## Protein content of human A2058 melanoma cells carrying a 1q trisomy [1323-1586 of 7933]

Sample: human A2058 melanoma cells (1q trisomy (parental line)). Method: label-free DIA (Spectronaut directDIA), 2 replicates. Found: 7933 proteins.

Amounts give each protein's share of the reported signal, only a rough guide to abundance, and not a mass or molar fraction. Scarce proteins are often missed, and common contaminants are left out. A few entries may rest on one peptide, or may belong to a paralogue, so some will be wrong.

| gene | accession | protein name | share (%) | seen in |
| --- | --- | --- | --- | --- |
| NDUFS1 | P28331 | NADH-ubiquinone oxidoreductase 75 kDa subunit, mitochondrial | 0.014 | 2/2 |
| DDX46 | Q7L014 | Probable ATP-dependent RNA helicase DDX46 | 0.014 | 2/2 |
| HACD3 | Q9P035 | Very-long-chain (3R)-3-hydroxyacyl-CoA dehydratase 3 | 0.014 | 2/2 |
| NUP205 | Q92621 | Nuclear pore complex protein Nup205 | 0.014 | 2/2 |
| SRSF10 | O75494 | Serine/arginine-rich splicing factor 10 | 0.014 | 2/2 |
| OXCT1 | P55809 | Succinyl-CoA:3-ketoacid coenzyme A transferase 1, mitochondrial | 0.014 | 2/2 |
| NDUFS2 | O75306 | NADH dehydrogenase [ubiquinone] iron-sulfur protein 2, mitochondrial | 0.014 | 2/2 |
| MCPH1 | Q8NEM0 | Microcephalin | 0.014 | 2/2 |
| TRMT10C | Q7L0Y3 | tRNA methyltransferase 10 homolog C | 0.014 | 2/2 |
| PDXDC1 | Q6P996 | Pyridoxal-dependent decarboxylase domain-containing protein 1 | 0.014 | 2/2 |
| ANXA7 | P20073 | Annexin A7 | 0.014 | 2/2 |
| NCAPG2 | Q86XI2 | Condensin-2 complex subunit G2 | 0.014 | 2/2 |
| VRK1 | Q99986 | Serine/threonine-protein kinase VRK1 | 0.014 | 2/2 |
| SLC4A2 | P04920 | Anion exchange protein 2 | 0.014 | 2/2 |
| RBM25 | P49756 | RNA-binding protein 25 | 0.014 | 2/2 |
| UBR4 | Q5T4S7 | E3 ubiquitin-protein ligase UBR4 | 0.014 | 2/2 |
| PFDN1 | O60925 | Prefoldin subunit 1 | 0.014 | 2/2 |
| CDC5L | Q99459 | Cell division cycle 5-like protein | 0.014 | 2/2 |
| HLA-C | P10321 | HLA class I histocompatibility antigen, C alpha chain | 0.014 | 2/2 |
| RAB21 | Q9UL25 | Ras-related protein Rab-21 | 0.014 | 2/2 |
| ECI1 | P42126 | Enoyl-CoA delta isomerase 1, mitochondrial | 0.014 | 2/2 |
| ADAMTS4 | O75173 | A disintegrin and metalloproteinase with thrombospondin motifs 4 | 0.014 | 2/2 |
| PGP | A6NDG6 | Glycerol-3-phosphate phosphatase | 0.014 | 2/2 |
| FIS1 | Q9Y3D6 | Mitochondrial fission 1 protein | 0.014 | 2/2 |
| RAB13 | P51153 | Ras-related protein Rab-13 | 0.014 | 2/2 |
| STK24 | Q9Y6E0 | Serine/threonine-protein kinase 24 | 0.014 | 2/2 |
| UFD1 | Q92890 | Ubiquitin recognition factor in ER-associated degradation protein 1 | 0.014 | 2/2 |
| RO60 | P10155 | RNA-binding protein RO60 | 0.014 | 2/2 |
| EIF5B | O60841 | Eukaryotic translation initiation factor 5B | 0.014 | 2/2 |
| RAE1 | P78406 | mRNA export factor RAE1 | 0.014 | 2/2 |
| CHMP5 | Q9NZZ3 | Charged multivesicular body protein 5 | 0.014 | 2/2 |
| PRPF4 | O43172 | U4/U6 small nuclear ribonucleoprotein Prp4 | 0.014 | 2/2 |
| UQCRB | P14927 | Cytochrome b-c1 complex subunit 7 | 0.014 | 2/2 |
| POLDIP2 | Q9Y2S7 | Polymerase delta-interacting protein 2 | 0.014 | 2/2 |
| DFFA | O00273 | DNA fragmentation factor subunit alpha | 0.014 | 2/2 |
| CUL4B | Q13620 | Cullin-4B | 0.014 | 2/2 |
| TIMM13 | Q9Y5L4 | Mitochondrial import inner membrane translocase subunit Tim13 | 0.014 | 2/2 |
| NUP155 | O75694 | Nuclear pore complex protein Nup155 | 0.014 | 2/2 |
| COPS4 | Q9BT78 | COP9 signalosome complex subunit 4 | 0.014 | 2/2 |
| RPF2 | Q9H7B2 | Ribosome production factor 2 homolog | 0.014 | 2/2 |
| VPS29 | Q9UBQ0 | Vacuolar protein sorting-associated protein 29 | 0.014 | 2/2 |
| MSH2 | P43246 | DNA mismatch repair protein Msh2 | 0.014 | 2/2 |
| FAHD1 | Q6P587 | Oxaloacetate tautomerase FAHD1, mitochondrial | 0.014 | 2/2 |
| SYNGR2 | O43760 | Synaptogyrin-2 | 0.014 | 2/2 |
| MRPS22 | P82650 | Small ribosomal subunit protein mS22 | 0.014 | 2/2 |
| NAA50 | Q9GZZ1 | N-alpha-acetyltransferase 50 | 0.014 | 2/2 |
| C11orf98 | E9PRG8 | Uncharacterized protein C11orf98 | 0.014 | 2/2 |
| USP10 | Q14694 | Ubiquitin carboxyl-terminal hydrolase 10 | 0.014 | 2/2 |
| GIPC1 | O14908 | PDZ domain-containing protein GIPC1 | 0.014 | 2/2 |
| PRPF40A | O75400 | Pre-mRNA-processing factor 40 homolog A | 0.014 | 2/2 |
| APPBP2 | Q92624 | Amyloid protein-binding protein 2 | 0.014 | 2/2 |
| AKAP17A | Q02040 | A-kinase anchor protein 17A | 0.014 | 2/2 |
| UNC45A | Q9H3U1 | Protein unc-45 homolog A | 0.014 | 2/2 |
| ACTL6A | O96019 | Actin-like protein 6A | 0.014 | 2/2 |
| RER1 | O15258 | Protein RER1 | 0.014 | 2/2 |
| SLC25A22 | Q9H936 | Mitochondrial glutamate carrier 1 | 0.014 | 2/2 |
| NCBP1 | Q09161 | Nuclear cap-binding protein subunit 1 | 0.014 | 2/2 |
| ERGIC1 | Q969X5 | Endoplasmic reticulum-Golgi intermediate compartment protein 1 | 0.014 | 2/2 |
| ATG3 | Q9NT62 | Ubiquitin-like-conjugating enzyme ATG3 | 0.014 | 2/2 |
| RIC8A | Q9NPQ8 | Chaperone Ric-8A | 0.014 | 2/2 |
| MMP14 | P50281 | Matrix metalloproteinase-14 | 0.014 | 2/2 |
| HSPBP1 | Q9NZL4 | Hsp70-binding protein 1 | 0.014 | 2/2 |
| AGK | Q53H12 | Acylglycerol kinase, mitochondrial | 0.014 | 2/2 |
| RRM1 | P23921 | Ribonucleoside-diphosphate reductase large subunit | 0.014 | 2/2 |
| LAMTOR1 | Q6IAA8 | Ragulator complex protein LAMTOR1 | 0.014 | 2/2 |
| SNAP23 | O00161 | Synaptosomal-associated protein 23 | 0.014 | 2/2 |
| BTF3L4 | Q96K17 | Transcription factor BTF3 homolog 4 | 0.014 | 2/2 |
| SNRNP40 | Q96DI7 | U5 small nuclear ribonucleoprotein 40 kDa protein | 0.014 | 2/2 |
| TFB2M | Q9H5Q4 | Dimethyladenosine transferase 2, mitochondrial | 0.014 | 2/2 |
| ARL3 | P36405 | ADP-ribosylation factor-like protein 3 | 0.014 | 2/2 |
| PSMD4 | P55036 | 26S proteasome non-ATPase regulatory subunit 4 | 0.014 | 2/2 |
| CHKA | P35790 | Choline kinase alpha | 0.014 | 2/2 |
| PLAA | Q9Y263 | Phospholipase A-2-activating protein | 0.014 | 2/2 |
| GTF2F1 | P35269 | General transcription factor IIF subunit 1 | 0.014 | 2/2 |
| ABCF2 | Q9UG63 | ATP-binding cassette sub-family F member 2 | 0.014 | 2/2 |
| GAR1 | Q9NY12 | H/ACA ribonucleoprotein complex subunit 1 | 0.014 | 2/2 |
| RAC3 | P60763 | Ras-related C3 botulinum toxin substrate 3 | 0.014 | 2/2 |
| SRPK1 | Q96SB4 | SRSF protein kinase 1 | 0.014 | 2/2 |
| NDUFA5 | Q16718 | NADH dehydrogenase [ubiquinone] 1 alpha subcomplex subunit 5 | 0.014 | 2/2 |
| NIT2 | Q9NQR4 | Omega-amidase NIT2 | 0.014 | 2/2 |
| GMFB | P60983 | Glia maturation factor beta | 0.014 | 2/2 |
| KYNU | Q16719 | Kynureninase | 0.014 | 2/2 |
| HMCN1 | Q96RW7 | Hemicentin-1 | 0.013 | 2/2 |
| PFAS | O15067 | Phosphoribosylformylglycinamidine synthase | 0.013 | 2/2 |
| IDE | P14735 | Insulin-degrading enzyme | 0.013 | 2/2 |
| PFN2 | P35080 | Profilin-2 | 0.013 | 2/2 |
| DDAH1 | O94760 | N(G),N(G)-dimethylarginine dimethylaminohydrolase 1 | 0.013 | 2/2 |
| GFPT2 | O94808 | Glutamine--fructose-6-phosphate aminotransferase [isomerizing] 2 | 0.013 | 2/2 |
| LSM5 | Q9Y4Y9 | U6 snRNA-associated Sm-like protein LSm5 | 0.013 | 2/2 |
| SEC61A2 | Q9H9S3 | Protein transport protein Sec61 subunit alpha isoform 2 | 0.013 | 2/2 |
| PMPCB | O75439 | Mitochondrial-processing peptidase subunit beta | 0.013 | 2/2 |
| ACSL4 | O60488 | Long-chain-fatty-acid--CoA ligase 4 | 0.013 | 2/2 |
| CLTB | P09497 | Clathrin light chain B | 0.013 | 2/2 |
| PRPSAP1 | Q14558 | Phosphoribosyl pyrophosphate synthase-associated protein 1 | 0.013 | 2/2 |
| ACTR1B | P42025 | Beta-centractin | 0.013 | 2/2 |
| LSM6 | P62312 | U6 snRNA-associated Sm-like protein LSm6 | 0.013 | 2/2 |
| NRAS | P01111 | GTPase NRas | 0.013 | 2/2 |
| GDI1 | P31150 | Rab GDP dissociation inhibitor alpha | 0.013 | 2/2 |
| HELZ2 | Q9BYK8 | 3'-5' exoribonuclease HELZ2 | 0.013 | 2/2 |
| LSR | Q86X29 | Lipolysis-stimulated lipoprotein receptor | 0.013 | 2/2 |
| HUWE1 | Q7Z6Z7 | E3 ubiquitin-protein ligase HUWE1 | 0.013 | 2/2 |
| CDK4 | P11802 | Cyclin-dependent kinase 4 | 0.013 | 2/2 |
| RRBP1 | Q9P2E9 | Ribosome-binding protein 1 | 0.013 | 2/2 |
| NDUFV2 | P19404 | NADH dehydrogenase [ubiquinone] flavoprotein 2, mitochondrial | 0.013 | 2/2 |
| GTF2F2 | P13984 | General transcription factor IIF subunit 2 | 0.013 | 2/2 |
| IFI16 | Q16666 | Gamma-interferon-inducible protein 16 | 0.013 | 2/2 |
| PAX9 | P55771 | Paired box protein Pax-9 | 0.013 | 1/2 |
| EIF1 | P41567 | Eukaryotic translation initiation factor 1 | 0.013 | 2/2 |
| TNPO2 | O14787 | Transportin-2 | 0.013 | 2/2 |
| NPC2 | P61916 | NPC intracellular cholesterol transporter 2 | 0.013 | 2/2 |
| RAB18 | Q9NP72 | Ras-related protein Rab-18 | 0.013 | 2/2 |
| DCPS | Q96C86 | m7GpppX diphosphatase | 0.013 | 2/2 |
| PPID | Q08752 | Peptidyl-prolyl cis-trans isomerase D | 0.013 | 2/2 |
| DRAP1 | Q14919 | Dr1-associated corepressor | 0.013 | 2/2 |
| EMD | P50402 | Emerin | 0.013 | 2/2 |
| LETM1 | O95202 | Mitochondrial proton/calcium exchanger protein | 0.013 | 2/2 |
| TMEM167A | Q8TBQ9 | Protein kish-A | 0.013 | 2/2 |
| BCCIP | Q9P287 | BRCA2 and CDKN1A-interacting protein | 0.013 | 2/2 |
| ACOT13 | Q9NPJ3 | Acyl-coenzyme A thioesterase 13 | 0.013 | 2/2 |
| NDUFA13 | Q9P0J0 | NADH dehydrogenase [ubiquinone] 1 alpha subcomplex subunit 13 | 0.013 | 2/2 |
| SCRIB | Q14160 | Protein scribble homolog | 0.013 | 2/2 |
| GTPBP4 | Q9BZE4 | GTP-binding protein 4 | 0.013 | 2/2 |
| IGF2R | P11717 | Cation-independent mannose-6-phosphate receptor | 0.013 | 2/2 |
| PCK2 | Q16822 | Phosphoenolpyruvate carboxykinase [GTP], mitochondrial | 0.013 | 2/2 |
| FLOT1 | O75955 | Flotillin-1 | 0.013 | 2/2 |
| PNN | Q9H307 | Pinin | 0.013 | 2/2 |
| AKR7A2 | O43488 | Aflatoxin B1 aldehyde reductase member 2 | 0.013 | 2/2 |
| MRRF | Q96E11 | Ribosome-recycling factor, mitochondrial | 0.013 | 2/2 |
| GET4 | Q7L5D6 | Golgi to ER traffic protein 4 homolog | 0.013 | 2/2 |
| PAPSS1 | O43252 | Bifunctional 3'-phosphoadenosine 5'-phosphosulfate synthase 1 | 0.013 | 2/2 |
| NAPG | Q99747 | Gamma-soluble NSF attachment protein | 0.013 | 2/2 |
| ZNF598 | Q86UK7 | E3 ubiquitin-protein ligase ZNF598 | 0.013 | 2/2 |
| RFC2 | P35250 | Replication factor C subunit 2 | 0.013 | 2/2 |
| IDH3B | O43837 | Isocitrate dehydrogenase [NAD] subunit beta, mitochondrial | 0.013 | 2/2 |
| MRPL45 | Q9BRJ2 | Large ribosomal subunit protein mL45 | 0.013 | 2/2 |
| NOMO2 | Q5JPE7 | BOS complex subunit NOMO2 | 0.013 | 2/2 |
| XPO5 | Q9HAV4 | Exportin-5 | 0.013 | 2/2 |
| NOL6 | Q9H6R4 | Nucleolar protein 6 | 0.013 | 2/2 |
| SLC25A24 | Q6NUK1 | Mitochondrial adenyl nucleotide antiporter SLC25A24 | 0.013 | 2/2 |
| GATD3 | P0DPI2 | Glutamine amidotransferase-like class 1 domain-containing protein 3, mitochondrial | 0.013 | 2/2 |
| DPM3 | Q9P2X0 | Dolichol-phosphate mannosyltransferase subunit 3 | 0.013 | 2/2 |
| RALB | P11234 | Ras-related protein Ral-B | 0.013 | 2/2 |
| CNOT1 | A5YKK6 | CCR4-NOT transcription complex subunit 1 | 0.013 | 2/2 |
| ARF6 | P62330 | ADP-ribosylation factor 6 | 0.013 | 2/2 |
| PNP | P00491 | Purine nucleoside phosphorylase | 0.013 | 2/2 |
| SAE1 | Q9UBE0 | SUMO-activating enzyme subunit 1 | 0.013 | 2/2 |
| PDLIM5 | Q96HC4 | PDZ and LIM domain protein 5 | 0.013 | 2/2 |
| NT5DC1 | Q5TFE4 | 5'-nucleotidase domain-containing protein 1 | 0.013 | 2/2 |
| BYSL | Q13895 | Bystin | 0.013 | 2/2 |
| FLII | Q13045 | Protein flightless-1 homolog | 0.013 | 2/2 |
| PDCD5 | O14737 | Programmed cell death protein 5 | 0.013 | 2/2 |
| HPCAL1 | P37235 | Hippocalcin-like protein 1 | 0.013 | 2/2 |
| UAP1 | Q16222 | UDP-N-acetylhexosamine pyrophosphorylase | 0.013 | 2/2 |
| RFC4 | P35249 | Replication factor C subunit 4 | 0.013 | 2/2 |
| DDX39A | O00148 | ATP-dependent RNA helicase DDX39A | 0.013 | 2/2 |
| DDX60 | Q8IY21 | Probable ATP-dependent RNA helicase DDX60 | 0.013 | 2/2 |
| HEBP1 | Q9NRV9 | Heme-binding protein 1 | 0.013 | 2/2 |
| COPG1 | Q9Y678 | Coatomer subunit gamma-1 | 0.013 | 2/2 |
| KNTC1 | P50748 | Kinetochore-associated protein 1 | 0.013 | 2/2 |
| PES1 | O00541 | Pescadillo homolog | 0.013 | 2/2 |
| PCDH11X/PCDH11Y | Q9BZA7 | Protocadherin-11 X-linked | 0.013 | 2/2 |
| RHOG | P84095 | Rho-related GTP-binding protein RhoG | 0.013 | 2/2 |
| RNMT | O43148 | mRNA cap guanine-N(7) methyltransferase | 0.013 | 2/2 |
| TOMM34 | Q15785 | Mitochondrial import receptor subunit TOM34 | 0.013 | 2/2 |
| PSMD5 | Q16401 | 26S proteasome non-ATPase regulatory subunit 5 | 0.013 | 2/2 |
| CPD | O75976 | Carboxypeptidase D | 0.013 | 2/2 |
| CARHSP1 | Q9Y2V2 | Calcium-regulated heat-stable protein 1 | 0.013 | 2/2 |
| DHCR24 | Q15392 | Delta(24)-sterol reductase | 0.013 | 2/2 |
| EIF2AK2 | P19525 | Interferon-induced, double-stranded RNA-activated protein kinase | 0.013 | 2/2 |
| SF3A3 | Q12874 | Splicing factor 3A subunit 3 | 0.013 | 2/2 |
| UTP14A | Q9BVJ6 | U3 small nucleolar RNA-associated protein 14 homolog A | 0.013 | 2/2 |
| UGDH | O60701 | UDP-glucose 6-dehydrogenase | 0.013 | 2/2 |
| HNRNPUL1 | Q9BUJ2 | Heterogeneous nuclear ribonucleoprotein U-like protein 1 | 0.013 | 2/2 |
| MAPRE3 | Q9UPY8 | Microtubule-associated protein RP/EB family member 3 | 0.013 | 2/2 |
| PLOD2 | O00469 | Procollagen-lysine,2-oxoglutarate 5-dioxygenase 2 | 0.013 | 2/2 |
| CRK | P46108 | Adapter molecule crk | 0.013 | 2/2 |
| GSPT2 | Q8IYD1 | Eukaryotic peptide chain release factor GTP-binding subunit ERF3B | 0.013 | 2/2 |
| RAB5B | P61020 | Ras-related protein Rab-5B | 0.013 | 2/2 |
| TRA2A | Q13595 | Transformer-2 protein homolog alpha | 0.013 | 2/2 |
| ACACA | Q13085 | Acetyl-CoA carboxylase 1 | 0.013 | 2/2 |
| RAB3GAP2 | Q9H2M9 | Rab3 GTPase-activating protein non-catalytic subunit | 0.012 | 2/2 |
| TMX3 | Q96JJ7 | Protein disulfide-isomerase TMX3 | 0.012 | 2/2 |
| ECPAS | Q5VYK3 | Proteasome adapter and scaffold protein ECM29 | 0.012 | 2/2 |
| RBBP6 | Q7Z6E9 | E3 ubiquitin-protein ligase RBBP6 | 0.012 | 2/2 |
| WDR18 | Q9BV38 | WD repeat-containing protein 18 | 0.012 | 2/2 |
| DNAJA3 | Q96EY1 | DnaJ homolog subfamily A member 3, mitochondrial | 0.012 | 2/2 |
| MYO5C | Q9NQX4 | Unconventional myosin-Vc | 0.012 | 2/2 |
| QPRT | Q15274 | Nicotinate-nucleotide pyrophosphorylase [carboxylating] | 0.012 | 2/2 |
| GSTK1 | Q9Y2Q3 | Glutathione S-transferase kappa 1 | 0.012 | 2/2 |
| HCFC1 | P51610 | Host cell factor 1 | 0.012 | 2/2 |
| MCMBP | Q9BTE3 | Mini-chromosome maintenance complex-binding protein | 0.012 | 2/2 |
| MTX1 | Q13505 | Metaxin-1 | 0.012 | 2/2 |
| AMPD2 | Q01433 | AMP deaminase 2 | 0.012 | 2/2 |
| TM9SF4 | Q92544 | Transmembrane 9 superfamily member 4 | 0.012 | 2/2 |
| ACSL1 | P33121 | Long-chain-fatty-acid--CoA ligase 1 | 0.012 | 2/2 |
| DDX18 | Q9NVP1 | ATP-dependent RNA helicase DDX18 | 0.012 | 2/2 |
| DIS3 | Q9Y2L1 | Exosome complex exonuclease RRP44 | 0.012 | 2/2 |
| OVCA2 | Q8WZ82 | Esterase OVCA2 | 0.012 | 2/2 |
| RAB32 | Q13637 | Ras-related protein Rab-32 | 0.012 | 2/2 |
| UPP1 | Q16831 | Uridine phosphorylase 1 | 0.012 | 2/2 |
| MTCH1 | Q9NZJ7 | Mitochondrial carrier homolog 1 | 0.012 | 2/2 |
| PARP9 | Q8IXQ6 | Protein mono-ADP-ribosyltransferase PARP9 | 0.012 | 2/2 |
| SLC25A1 | P53007 | Tricarboxylate transport protein, mitochondrial | 0.012 | 2/2 |
| GNL3 | Q9BVP2 | Guanine nucleotide-binding protein-like 3 | 0.012 | 2/2 |
| GATAD2A | Q86YP4 | Transcriptional repressor p66-alpha | 0.012 | 2/2 |
| NOL11 | Q9H8H0 | Nucleolar protein 11 | 0.012 | 2/2 |
| DDX47 | Q9H0S4 | Probable ATP-dependent RNA helicase DDX47 | 0.012 | 2/2 |
| FNDC3A | Q9Y2H6 | Fibronectin type-III domain-containing protein 3A | 0.012 | 2/2 |
| EARS2 | Q5JPH6 | Nondiscriminating glutamyl-tRNA synthetase EARS2, mitochondrial | 0.012 | 2/2 |
| NUP85 | Q9BW27 | Nuclear pore complex protein Nup85 | 0.012 | 2/2 |
| ANP32E | Q9BTT0 | Acidic leucine-rich nuclear phosphoprotein 32 family member E | 0.012 | 2/2 |
| TMEM161B | Q8NDZ6 | Transmembrane protein 161B | 0.012 | 2/2 |
| LRRFIP1 | Q32MZ4 | Leucine-rich repeat flightless-interacting protein 1 | 0.012 | 2/2 |
| NUCB2 | P80303 | Nucleobindin-2 | 0.012 | 2/2 |
| PLIN3 | O60664 | Perilipin-3 | 0.012 | 2/2 |
| ACOT1 | Q86TX2 | Acyl-coenzyme A thioesterase 1 | 0.012 | 2/2 |
| ABT1 | Q9ULW3 | Activator of basal transcription 1 | 0.012 | 2/2 |
| QKI | Q96PU8 | KH domain-containing RNA-binding protein QKI | 0.012 | 2/2 |
| MRPS23 | Q9Y3D9 | Small ribosomal subunit protein mS23 | 0.012 | 2/2 |
| BID | P55957 | BH3-interacting domain death agonist | 0.012 | 2/2 |
| MAP1LC3B2/MAP1LC3B | A6NCE7 | Microtubule-associated protein 1 light chain 3 beta 2 | 0.012 | 2/2 |
| NCSTN | Q92542 | Nicastrin | 0.012 | 2/2 |
| MRPL22 | Q9NWU5 | Large ribosomal subunit protein uL22m | 0.012 | 2/2 |
| SART3 | Q15020 | Spliceosome associated factor 3, U4/U6 recycling protein | 0.012 | 2/2 |
| DR1 | Q01658 | Protein Dr1 | 0.012 | 2/2 |
| KIF2A | O00139 | Kinesin-like protein KIF2A | 0.012 | 2/2 |
| PDCD11 | Q14690 | Protein RRP5 homolog | 0.012 | 2/2 |
| MAVS | Q7Z434 | Mitochondrial antiviral-signaling protein | 0.012 | 2/2 |
| SF3B4 | Q15427 | Splicing factor 3B subunit 4 | 0.012 | 2/2 |
| PPP1R12A | O14974 | Protein phosphatase 1 regulatory subunit 12A | 0.012 | 2/2 |
| YKT6 | O15498 | Synaptobrevin homolog YKT6 | 0.012 | 2/2 |
| THEM6 | Q8WUY1 | Protein THEM6 | 0.012 | 2/2 |
| SURF4 | O15260 | Surfeit locus protein 4 | 0.012 | 2/2 |
| PTGFRN | Q9P2B2 | Prostaglandin F2 receptor negative regulator | 0.012 | 2/2 |
| DPP3 | Q9NY33 | Dipeptidyl peptidase 3 | 0.012 | 2/2 |
| SMC2 | O95347 | Structural maintenance of chromosomes protein 2 | 0.012 | 2/2 |
| AP2S1 | P53680 | AP-2 complex subunit sigma | 0.012 | 2/2 |
| MRPL49 | Q13405 | Large ribosomal subunit protein mL49 | 0.012 | 2/2 |
| GGH | Q92820 | Gamma-glutamyl hydrolase | 0.012 | 2/2 |
| PSMD9 | O00233 | 26S proteasome non-ATPase regulatory subunit 9 | 0.012 | 2/2 |
| CASP3 | P42574 | Caspase-3 | 0.012 | 2/2 |
| PPIL1 | Q9Y3C6 | Peptidyl-prolyl cis-trans isomerase-like 1 | 0.012 | 2/2 |
| EXOSC6 | Q5RKV6 | Exosome complex component MTR3 | 0.012 | 2/2 |
| LSM4 | Q9Y4Z0 | U6 snRNA-associated Sm-like protein LSm4 | 0.012 | 2/2 |
| MRPL17 | Q9NRX2 | Large ribosomal subunit protein bL17m | 0.012 | 2/2 |
| PLEKHG3 | A1L390 | Pleckstrin homology domain-containing family G member 3 | 0.012 | 2/2 |
| POLR2C | P19387 | DNA-directed RNA polymerase II subunit RPB3 | 0.012 | 2/2 |
| CRKL | P46109 | Crk-like protein | 0.012 | 2/2 |
| SKIC8 | Q9GZS3 | Superkiller complex protein 8 | 0.012 | 2/2 |
| CBX5 | P45973 | Chromobox protein homolog 5 | 0.012 | 2/2 |
| CHMP1B | Q7LBR1 | Charged multivesicular body protein 1b | 0.012 | 2/2 |
| DYNC1LI1 | Q9Y6G9 | Cytoplasmic dynein 1 light intermediate chain 1 | 0.012 | 2/2 |
| CAPN2 | P17655 | Calpain-2 catalytic subunit | 0.012 | 2/2 |
| NIT1 | Q86X76 | Deaminated glutathione amidase | 0.012 | 2/2 |
| RPE | Q96AT9 | Ribulose-phosphate 3-epimerase | 0.012 | 2/2 |
| UBFD1 | O14562 | Ubiquitin domain-containing protein UBFD1 | 0.012 | 2/2 |
| NUDT9 | Q9BW91 | ADP-ribose pyrophosphatase, mitochondrial | 0.012 | 2/2 |
| ANXA6 | P08133 | Annexin A6 | 0.012 | 2/2 |
| BAG3 | O95817 | BAG family molecular chaperone regulator 3 | 0.012 | 2/2 |
| ACTN3 | Q08043 | Alpha-actinin-3 | 0.012 | 2/2 |
| EMC1 | Q8N766 | ER membrane protein complex subunit 1 | 0.012 | 2/2 |
| MBOAT7 | Q96N66 | Membrane-bound acylglycerophosphatidylinositol O-acyltransferase MBOAT7 | 0.012 | 2/2 |
| MRPL37 | Q9BZE1 | Large ribosomal subunit protein mL37 | 0.012 | 2/2 |
| CDK5 | Q00535 | Cyclin-dependent kinase 5 | 0.012 | 2/2 |